**Drosophila melanogaster Dmel\CG8613 – RE10908p**

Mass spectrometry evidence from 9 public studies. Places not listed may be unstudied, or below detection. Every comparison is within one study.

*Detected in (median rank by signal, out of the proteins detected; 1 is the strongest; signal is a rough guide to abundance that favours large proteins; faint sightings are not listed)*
• head | #1100 of 5300 (3 studies, 790 to 1400)
• testis | #1400 of 5700 (1 study)
• flight muscle | #1300 of 2200 (1 study)
• prepupa | #2600 of 6900 (1 study)
• S2R+ cells | #2200 of 4200 (1 study)
• larva | #2500 of 5000 (1 study)

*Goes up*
• P. entomophila infection (6 h) vs uninfected [dissected guts of adult male Drosophila melanogaster]: 1.7x (n=5)
• P. entomophila infection (16 h) vs uninfected [dissected guts of adult male Drosophila melanogaster]: 1.9x (n=5)

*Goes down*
• salm knockdown vs wild type [indirect flight muscles of adult Drosophila melanogaster]: 2.6x (n=2)

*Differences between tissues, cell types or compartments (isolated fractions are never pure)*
• jump muscle vs flight muscle [Drosophila melanogaster]: 2.9x lower (n=2)